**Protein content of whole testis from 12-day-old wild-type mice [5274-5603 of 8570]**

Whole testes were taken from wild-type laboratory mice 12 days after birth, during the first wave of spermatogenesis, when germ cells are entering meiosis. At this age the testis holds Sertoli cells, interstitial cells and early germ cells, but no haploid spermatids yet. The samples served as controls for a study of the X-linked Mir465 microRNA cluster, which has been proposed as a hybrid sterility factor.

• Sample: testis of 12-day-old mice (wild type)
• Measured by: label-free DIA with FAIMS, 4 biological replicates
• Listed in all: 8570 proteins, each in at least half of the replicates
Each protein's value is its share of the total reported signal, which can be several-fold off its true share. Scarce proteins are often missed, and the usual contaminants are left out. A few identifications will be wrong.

• N4bp1 | 13 ppm
• Med25 | 13 ppm
• Rbpj | 13 ppm
• Klhl11 | 13 ppm
• Acss3 | 13 ppm
• Spc24 | 13 ppm
• Wdr41 | 13 ppm
• Adar | 13 ppm
• Ctag2l1 | 13 ppm
• Rhbdf2 | 13 ppm
• Fndc3a | 13 ppm
• Qrsl1 | 13 ppm
• Tmem135 | 13 ppm
• Brca1 | 13 ppm
• Fhod1 | 13 ppm
• Vps8 | 13 ppm
• Eef1akmt1 | 13 ppm
• Snx30 | 13 ppm
• Slc30a2 | 13 ppm
• Apoc2 | 13 ppm
• Hirip3 | 13 ppm
• Nsmce4a | 13 ppm
• Dennd2b | 13 ppm
• Cdca7l | 13 ppm
• Arvcf | 13 ppm
• Cwc25 | 13 ppm
• Ephb4 | 13 ppm
• Zfp217 | 13 ppm
• Trim44 | 13 ppm
• Pbxip1 | 13 ppm
• Itgb3 | 13 ppm
• Kalrn | 13 ppm
• Ubap1 | 13 ppm
• Arl14ep | 13 ppm
• Klkb1 | 13 ppm
• Rab3a | 13 ppm
• Taf6l | 13 ppm
• Them6 | 13 ppm
• Uevld | 13 ppm
• Prmt6 | 13 ppm
• Sephs2 | 13 ppm
• Pitpnm2 | 13 ppm
• Zfyve27 | 13 ppm
• C1d | 13 ppm
• Pir | 13 ppm
• Fam120c | 13 ppm
• Dnajc25 | 13 ppm
• Leng8 | 13 ppm
• Cit | 13 ppm
• Cuta | 13 ppm
• Lrrc14 | 13 ppm
• Znf281 | 13 ppm
• Fat1 | 13 ppm
• Mettl26 | 13 ppm
• Clgn | 13 ppm
• Nme4 | 13 ppm
• Rac2 | 13 ppm
• Pnisr | 13 ppm
• Ago3 | 13 ppm
• Ccdc61 | 13 ppm
• Dnmt3b | 13 ppm
• Ttc33 | 13 ppm
• Rps6kb1 | 13 ppm
• Mtnd5 | 13 ppm
• Ythdf3 | 13 ppm
• Chtf18 | 13 ppm
• Nxt1 | 13 ppm
• Ppp2r5a | 13 ppm
• Pde8a | 13 ppm
• Cd9 | 13 ppm
• Kiaa1671 | 13 ppm
• Tor1b | 13 ppm
• Dcp1a | 13 ppm
• Chchd7 | 13 ppm
• Fanca | 13 ppm
• Rbms2 | 13 ppm
• Tes | 13 ppm
• Tpk1 | 13 ppm
• Rnf216 | 13 ppm
• Gmpr | 13 ppm
• Fam76b | 13 ppm
• Dcun1d3 | 13 ppm
• Prr3 | 13 ppm
• Gdpgp1 | 13 ppm
• Espl1 | 13 ppm
• Derl3 | 13 ppm
• Nfatc2 | 13 ppm
• Bltp3a | 13 ppm
• Apaf1 | 13 ppm
• Tgoln1/Tgoln2 | 13 ppm
• Slc25a22 | 13 ppm
• Sdhaf4 | 13 ppm
• Gipc1 | 13 ppm
• Taf5l | 13 ppm
• Dna2 | 13 ppm
• Asf1a | 13 ppm
• Gm50478 | 13 ppm
• Pyroxd2 | 13 ppm
• Dop1b | 13 ppm
• Ammecr1 | 13 ppm
• Txnip | 13 ppm
• Ap4b1 | 13 ppm
• Dpy19l1 | 13 ppm
• Thbs3 | 13 ppm
• Svil | 13 ppm
• Txndc15 | 13 ppm
• Tmem65 | 13 ppm
• Tprg1l | 13 ppm
• Caap1 | 13 ppm
• Phf14 | 13 ppm
• Prss35 | 13 ppm
• Rsph1 | 13 ppm
• Nr2c2ap | 13 ppm
• Il6st | 13 ppm
• Smc6 | 13 ppm
• Psmb10 | 13 ppm
• Crtc1 | 13 ppm
• Bend2 | 13 ppm
• Slc7a6os | 13 ppm
• Wdr76 | 13 ppm
• Tsc22d1 | 13 ppm
• Tmc6 | 13 ppm
• Cript | 13 ppm
• Eef1akmt2 | 13 ppm
• Tead1 | 13 ppm
• Mlkl | 13 ppm
• Pdcd2l | 13 ppm
• Fbxl17 | 13 ppm
• Abhd3 | 13 ppm
• Six6os1 | 13 ppm
• Aqp1 | 13 ppm
• Fam98c | 13 ppm
• Asap1 | 13 ppm
• Foxk1 | 13 ppm
• Trmt61a | 13 ppm
• Cntfr | 13 ppm
• Mpzl1 | 13 ppm
• Haus8 | 13 ppm
• Kin | 13 ppm
• Fam168a | 13 ppm
• Nepro | 13 ppm
• Jmjd7 | 13 ppm
• Siva1 | 13 ppm
• Mrpl20 | 13 ppm
• B4galnt1 | 13 ppm
• Vps72 | 13 ppm
• D3Ertd751e | 13 ppm
• Csnk1e | 13 ppm
• Fer | 13 ppm
• Odr4 | 13 ppm
• Tspan14 | 13 ppm
• Rad51ap1 | 13 ppm
• Tnrc6b | 13 ppm
• Kdm1b | 13 ppm
• Stx6 | 13 ppm
• Gga3 | 13 ppm
• Farp1 | 13 ppm
• Pphln1 | 13 ppm
• Lmtk2 | 13 ppm
• Ppbp | 13 ppm
• Mtmr7 | 13 ppm
• Cast | 13 ppm
• Lifr | 13 ppm
• Rasl12 | 13 ppm
• Kat14 | 13 ppm
• Ptpra | 12 ppm
• Usp16 | 12 ppm
• Nubpl | 12 ppm
• Pik3r2 | 12 ppm
• Arhgef17 | 12 ppm
• Mpg | 12 ppm
• Bloc1s4 | 12 ppm
• Mrpl32 | 12 ppm
• Ube2t | 12 ppm
• Lgals7 | 12 ppm
• Gle1 | 12 ppm
• Ar | 12 ppm
• Sh3pxd2b | 12 ppm
• Chek1 | 12 ppm
• Mrps17 | 12 ppm
• Chpf | 12 ppm
• Znrf2 | 12 ppm
• Ttc9c | 12 ppm
• Lyplal1 | 12 ppm
• Mbnl3 | 12 ppm
• Scd2 | 12 ppm
• Rnf25 | 12 ppm
• Gtf2h4 | 12 ppm
• Synrg | 12 ppm
• Lrrc1 | 12 ppm
• Vps26c | 12 ppm
• Lpcat1 | 12 ppm
• Eml3 | 12 ppm
• Utp23 | 12 ppm
• Ifi30 | 12 ppm
• Fhit | 12 ppm
• Taf11 | 12 ppm
• Wdtc1 | 12 ppm
• Prkd2 | 12 ppm
• Dennd5a | 12 ppm
• Mertk | 12 ppm
• Cdc123 | 12 ppm
• Abcd1 | 12 ppm
• Ss18 | 12 ppm
• Acyp1 | 12 ppm
• Lto1 | 12 ppm
• Tmem59 | 12 ppm
• Irgq | 12 ppm
• Mpdz | 12 ppm
• Chaf1a | 12 ppm
• Polr1g | 12 ppm
• Gosr2 | 12 ppm
• Golga7 | 12 ppm
• Atg14 | 12 ppm
• Msh3 | 12 ppm
• Mlst8 | 12 ppm
• Rexo1 | 12 ppm
• Mras | 12 ppm
• Clk3 | 12 ppm
• Csad | 12 ppm
• Prkag1 | 12 ppm
• Dtnbp1 | 12 ppm
• Ckm | 12 ppm
• Ehhadh | 12 ppm
• Fmo1 | 12 ppm
• Wipf2 | 12 ppm
• Rpp25 | 12 ppm
• Sorl1 | 12 ppm
• Nadk | 12 ppm
• Slc27a2 | 12 ppm
• Rundc3b | 12 ppm
• Hsd17b7 | 12 ppm
• Zkscan1 | 12 ppm
• Znf148 | 12 ppm
• Sqor | 12 ppm
• Spindoc | 12 ppm
• Itm2b | 12 ppm
• Tor1aip2 | 12 ppm
• Mtif2 | 12 ppm
• H2ac20 | 12 ppm
• Grb10 | 12 ppm
• Fam135a | 12 ppm
• Tmem9 | 12 ppm
• Habp4 | 12 ppm
• Rnd2 | 12 ppm
• Pramel3b | 12 ppm
• Kif20a | 12 ppm
• Brf1 | 12 ppm
• Bloc1s6 | 12 ppm
• Stx16 | 12 ppm
• Kat8 | 12 ppm
• Nkrf | 12 ppm
• Rtn4ip1 | 12 ppm
• Mrm1 | 12 ppm
• Akap1 | 12 ppm
• Hint3 | 12 ppm
• Slit3 | 12 ppm
• Lipa | 12 ppm
• Gtf2h3 | 12 ppm
• Armh3 | 12 ppm
• Limk1 | 12 ppm
• Tsen2 | 12 ppm
• Serinc5 | 12 ppm
• Snx13 | 12 ppm
• Palld | 12 ppm
• Eno3 | 12 ppm
• Stab1 | 12 ppm
• Tmem120a | 12 ppm
• Slc35a2 | 12 ppm
• Prcp | 12 ppm
• Akap10 | 12 ppm
• Tlk2 | 12 ppm
• Smug1 | 12 ppm
• Tmem115 | 12 ppm
• Kif7 | 12 ppm
• Abhd17b | 12 ppm
• Ada | 12 ppm
• Cdk17 | 12 ppm
• Crtc2 | 12 ppm
• Oip5 | 12 ppm
• Clcn7 | 12 ppm
• Arrb2 | 12 ppm
• Dipk2a | 12 ppm
• Them4 | 12 ppm
• Bcr | 12 ppm
• Map3k7 | 12 ppm
• Prcc | 12 ppm
• Anapc16 | 12 ppm
• Bcl2l2 | 12 ppm
• Als2 | 12 ppm
• Snx15 | 12 ppm
• Hs6st2 | 12 ppm
• Hdac4 | 12 ppm
• Mib1 | 12 ppm
• Susd2 | 12 ppm
• Rint1 | 12 ppm
• Dmxl2 | 12 ppm
• Mtnd4 | 12 ppm
• Pter | 12 ppm
• Mrps18a | 12 ppm
• Mageb11 | 12 ppm
• Ftsj1 | 12 ppm
• Gpr107 | 12 ppm
• Prpf40b | 12 ppm
• Bod1 | 12 ppm
• Slc9a1 | 12 ppm
• Dpp8 | 12 ppm
• Hmgn2 | 12 ppm
• Heatr5a | 12 ppm
• Qpctl | 12 ppm
• Dpf1 | 12 ppm
• Q8VCE4, Uncharacterized protein C9orf40 homolog | 12 ppm
• Bpgm | 12 ppm
• Mettl27 | 12 ppm
• Smyd3 | 12 ppm
• Arfrp1 | 12 ppm
• Smoc1 | 12 ppm
• Eif2ak4 | 12 ppm
• Fam32a | 12 ppm
• Rfx1 | 12 ppm
• Med7 | 12 ppm
• Rab11fip5 | 12 ppm
• Tspan6 | 12 ppm
• Med31 | 12 ppm
• Bltp2 | 12 ppm
• Srebf2 | 12 ppm
• Ibtk | 12 ppm
• Dpcd | 12 ppm
• Ep400 | 12 ppm
• Mindy3 | 12 ppm